Title: PC 16:0_22:5

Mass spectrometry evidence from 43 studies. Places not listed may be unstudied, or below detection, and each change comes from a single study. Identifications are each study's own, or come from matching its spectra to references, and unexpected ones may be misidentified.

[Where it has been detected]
- blood plasma (Homo sapiens) — 7 studies
- liver (Mus musculus) — 4 studies
- MDA-MB-231 cells (Homo sapiens) — 2 studies
- skeletal muscle (Mus musculus) — 2 studies
- white adipose tissue (Mus musculus) — 2 studies
- basal ganglia (Mus musculus) — 2 studies
- cerebellum (Mus musculus) — 2 studies
- cerebral cortex (Mus musculus) — 2 studies
- hippocampus (Mus musculus) — 2 studies
- hypothalamus (Mus musculus) — 2 studies
- medulla (Mus musculus) — 2 studies
- midbrain (Mus musculus) — 2 studies
- olfactory bulb (Mus musculus) — 2 studies
- pons (Mus musculus) — 2 studies
- thalamus (Mus musculus) — 2 studies
- heart (Mus musculus) — 2 studies
- right ventricle (Ovis aries) — 2 studies
- whole body (Haemonchus contortus) — 1 study
- tongue (Homo sapiens) — 1 study
- blood serum (Homo sapiens) — 1 study
- superior frontal grey matter (Homo sapiens) — 1 study
- superior frontal white matter (Homo sapiens) — 1 study
- superior parietal grey matter (Homo sapiens) — 1 study
- superior parietal white matter (Homo sapiens) — 1 study
- umbilical cord blood plasma (Homo sapiens) — 1 study
- MCF-7 cells (Homo sapiens) — 1 study
- T-47D cells (Homo sapiens) — 1 study
- A549 cells (Homo sapiens) — 1 study
- MIA PaCa-2 cells (Homo sapiens) — 1 study
- Hep3B cells (Homo sapiens) — 1 study
- RCC4 cells (Homo sapiens) — 1 study
- dorsolateral prefrontal cortex (Homo sapiens) — 1 study
- C2C12 cells (Mus musculus) — 1 study
- adrenal gland (Mus musculus) — 1 study
- brown adipose tissue (Mus musculus) — 1 study
- eye (Mus musculus) — 1 study
- kidney (Mus musculus) — 1 study
- small intestine (Mus musculus) — 1 study
- testis (Mus musculus) — 1 study
- bone marrow-derived macrophages (Mus musculus) — 1 study
- skin (Mus musculus) — 1 study
- retina (Mus musculus) — 1 study
- embryonic fibroblasts (Mus musculus) — 1 study
- KPC cells (Mus musculus) — 1 study
- NIH-3T3 cells (Mus musculus) — 1 study
- cultured cells (Mycoplasma mycoides) — 1 study
- white adipose tissue (Myotis lucifugus) — 1 study
- blood serum (Rattus norvegicus) — 1 study
- blood plasma (Rattus norvegicus) — 1 study
- gastrocnemius muscle (Rattus norvegicus) — 1 study
- kidney (Rattus norvegicus) — 1 study
- lung (Rattus norvegicus) — 1 study

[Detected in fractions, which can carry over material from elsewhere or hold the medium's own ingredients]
- endothelial cells, extracellular vesicles (Mus musculus) — 1 study
- heart, mitochondria (Mus musculus) — 1 study
- NIH-3T3 cells, nucleus (Mus musculus) — 1 study
- NIH-3T3 cells, membranes (Mus musculus) — 1 study
- skeletal muscle, mitochondria (Mus musculus) — 1 study
- blood plasma, lipoprotein fractions (Mus musculus) — 1 study

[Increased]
- adipose tissue of wild-caught male Mozambique tilapia from Loskop Dam | pansteatitis vs healthy, in males | 3.1× (n=9)
- blood plasma of adult male F344 rats | 8 weeks of endurance training vs sedentary control | 2.3× (n=5)
- plasma of female mice with experimental autoimmune encephalomyelitis | lauric acid-rich diet vs normal chow, both with vehicle | 2.3× (n=9)
- bone marrow-derived macrophages from male C57BL/6J mice | acetylated LDL preload vs untreated | 1.8× (n=4)
- bone marrow-derived macrophages from male C57BL/6J mice | TLR3 ligand (48 h) vs untreated | 2.8× (n=4)
- bone marrow-derived macrophages from male C57BL/6J mice | TLR4 ligand (48 h) vs untreated | 1.9× (n=4)
- bone marrow-derived macrophages from male C57BL/6J mice | TLR3 ligand (48 h) vs no ligand, both preloaded with acetylated LDL | 1.6× (n=4)
- bone marrow-derived macrophages differentiated in culture from C57BL/6J mice | TLR3 ligand (24 h) vs untreated | 2.3× (n=4)
- bone marrow-derived macrophages differentiated in culture from C57BL/6J mice | TLR4 ligand (24 h) vs untreated | 2× (n=4)
- bone marrow-derived macrophages differentiated in culture from C57BL/6J mice | TLR7 ligand (24 h) vs untreated | 1.8× (n=4)
- bone marrow-derived macrophages differentiated in culture from C57BL/6J mice | TLR9 ligand (24 h) vs untreated | 1.6× (n=4); this study has 2 more such comparisons
- bone marrow-derived macrophages from C57BL/6J mice | TLR3 ligand (48 h) vs untreated, wild type | 3.1× (n=3)
- bone marrow-derived macrophages from C57BL/6J mice | TLR4 ligand (48 h) vs untreated, wild type | 2.5× (n=4)
- bone marrow-derived macrophages from C57BL/6J mice | TLR3 ligand (48 h) vs untreated, TRIF knockout | 1.8× (n=4)
- bone marrow-derived macrophages from C57BL/6J mice | TLR3 ligand (48 h) vs untreated | 2.7× (n=4)
- bone marrow-derived macrophages from C57BL/6J mice | TLR4 ligand (48 h) vs untreated | 2.2× (n=4)
- bone marrow-derived macrophages from C57BL/6J mice | TLR4 ligand (48 h) vs untreated, in MyD88 knockout | 2.8× (n=4)
- bone marrow-derived macrophages from C57BL/6J mice, wild-type | interferon-beta vs untreated | 1.8× (n=4)
- bone marrow-derived macrophages from C57BL/6J mice, wild-type | TLR3 ligand vs untreated | 3.1× (n=4)
- bone marrow-derived macrophages from C57BL/6J mice, wild-type | TLR4 ligand vs untreated | 1.9× (n=4)
- bone marrow-derived macrophages from C57BL/6J mice, wild-type | TLR4 ligand plus interferon-gamma vs untreated | 2.8× (n=4)
- bone marrow-derived macrophages from C57BL/6J mice, IFNAR knockout | TLR4 ligand plus interferon-gamma vs untreated, in IFNAR knockout cells | 1.5× (n=4)
- liver of 6-week-old male C57BL/6J mice | Scd1-defective (Scd1 ab-2J) vs wild type | 1.7× (n=5)
- human MCF-7 breast cancer cells | giredestrant (7 days) vs DMSO | 2.1× (n=4)
- human MCF-7 breast cancer cells | giredestrant (14 days) vs DMSO | 2× (n=4)
- human MCF-7 breast cancer cells | giredestrant (1 nM, 7 days) vs DMSO | 2× (n=4)
- human MCF-7 breast cancer cells | palbociclib (200 nM, 7 days) vs DMSO | 1.5× (n=4)
- human MCF-7 breast cancer cells | giredestrant plus palbociclib (7 days) vs DMSO | 2.4× (n=4)
- (peri)nuclear fraction of mouse NIH-3T3 fibroblasts | valinomycin (10 µM, 48 h) vs vehicle | 3.1× (n=3)
- non-nuclear membrane fraction of mouse NIH-3T3 fibroblasts | valinomycin (10 µM, 48 h) vs vehicle | 3.2× (n=3)
- skeletal muscle of 8-10 week old male C57BL/6J mice | Fads2 knockout vs wild type | 1.5× (n=3)
- human T-47D breast cancer cells | giredestrant (1 nM, 7 days) vs DMSO | 1.6× (n=4)

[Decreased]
- hearts of seven-month-old male mice on a high-fat diet, fasted 24 h | VLCAD knockout vs wild type, both on high-fat diet and fasted | 2.1× (n=10)
- liver of 8-10 week old male C57BL/6J mice | Fads2 knockout vs wild type | 1.7× (n=3)
- testis of 8-10 week old male C57BL/6J mice | Fads2 knockout vs wild type | 92× (n=3)

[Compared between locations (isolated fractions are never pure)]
- brain regions of 92-week-old wild-type C57BL/6N mice | olfactory bulb vs cerebral cortex | 1.6× higher (n=15)